== Lrfn5 Leucine-rich repeat and fibronectin type-III domain-containing protein 5, Mus musculus [Q8BXA0] ==

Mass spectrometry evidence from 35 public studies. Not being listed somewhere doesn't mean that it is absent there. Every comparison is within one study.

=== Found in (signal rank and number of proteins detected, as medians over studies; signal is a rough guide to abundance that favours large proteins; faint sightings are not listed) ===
• cortex	#1500 of 6700 (1 study)
• hypothalamus	#2900 of 7100 (3 studies, 2700 to 4100)
• primary neurons	#3400 of 9200 (1 study)
• brain	#2900 of 6600 (11 studies, middle half 2400 to 4400)
• hippocampus	#3300 of 6700 (11 studies, middle half 2700 to 4100)
• cerebral cortex	#3400 of 7100 (4 studies, 2400 to 4700)
• cortical neurons	#4200 of 8600 (1 study)
• prefrontal cortex	#3800 of 6300 (2 studies, 3700 to 3900)
• striatum	#4100 of 6500 (3 studies, 3100 to 4600)
• hippocampal neurons	#4700 of 8000 (1 study)
• thalamus	#5200 of 8800 (1 study)

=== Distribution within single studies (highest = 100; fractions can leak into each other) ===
• brain 100

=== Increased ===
• cerebrospinal fluid of 3-month-old C57BL/6J mice; pexidartinib (PLX3397) microglia depletion vs untreated control: 2.5-fold (n=9)

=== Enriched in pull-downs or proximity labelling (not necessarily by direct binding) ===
• primary hippocampal neurons from wild-type neonatal mice cultured to DIV12, biotinylated by antibody-guided proximity labeling; anti-IgLON5 antibody-induced IgLON5 cluster proximity labeling vs control IgG labeling: 3.1-fold (n=4)

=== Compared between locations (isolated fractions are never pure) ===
• Mus musculus; brain capillary fraction vs whole brain lysate: quantified only in whole brain (n=4)